# Caenorhabditis elegans Dynein regulatory complex subunit 4 (CELE_Y18D10A.11) [Q9XW20]

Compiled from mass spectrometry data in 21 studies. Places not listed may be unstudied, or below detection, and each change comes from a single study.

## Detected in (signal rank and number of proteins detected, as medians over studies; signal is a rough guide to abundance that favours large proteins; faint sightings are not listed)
• germline  no. 150 of 720 (1 study)
• young adult  no. 600 of 5400 (1 study)
• gonad  no. 440 of 2500 (1 study)
• whole animal  no. 1200 of 4300 (3 studies, 940 to 1400)
• whole body  no. 1500 of 5100 (4 studies, 720 to 3000)
• whole organism  no. 1400 of 4100 (6 studies, 520 to 1700)
• adult worm  no. 1200 of 2100 (1 study)
• embryo  no. 1300 of 1900 (1 study)

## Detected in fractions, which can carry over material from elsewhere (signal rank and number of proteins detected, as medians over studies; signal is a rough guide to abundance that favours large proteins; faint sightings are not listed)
• whole animal, polysomes  no. 220 of 2900 (1 study)

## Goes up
• UV-B (60 mJ/cm2, 6 h) vs mock treatment [whole L1 larvae of Caenorhabditis elegans (wild type N2)]: 2.1× (n=5)
• UV-B (60 mJ/cm2, 6 h) vs mock treatment [whole L1 larvae of Caenorhabditis elegans lin-52(n771) mutants]: 2.1× (n=5)

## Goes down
• adult day 10 vs adult day 1 [single whole adult Caenorhabditis elegans worms]: 2.1× (n=10)
• ufd-3 mutant vs wild type [whole Caenorhabditis elegans worms]: 1.6× (n=3)
• daf-2(e1370) vs wild type, both at day 15 of adulthood [whole adult C. elegans worms]: 3.3× (n=4)
• adult day 12 vs adult day 2, both control RNAi [whole adult Caenorhabditis elegans worms fed E. coli HT115]: 1.5× (n=5)
• metformin (100 mM) vs untreated, in wild-type worms [whole wild-type Caenorhabditis elegans worms grown on E. coli]: 1.9× (n=3)

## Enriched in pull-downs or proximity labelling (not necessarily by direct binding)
• SUTU-7::TurboID pull-down vs rab-3 promoter TurboID control pull-down [streptavidin pull-downs from whole-worm lysates of Caenorhabditis elegans]: quantified only in SUTU-7 TurboID (n=3)

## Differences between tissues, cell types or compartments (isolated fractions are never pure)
• gonad vs intestine, tissue pooled from five worms [Caenorhabditis elegans]: 8× higher (n=4)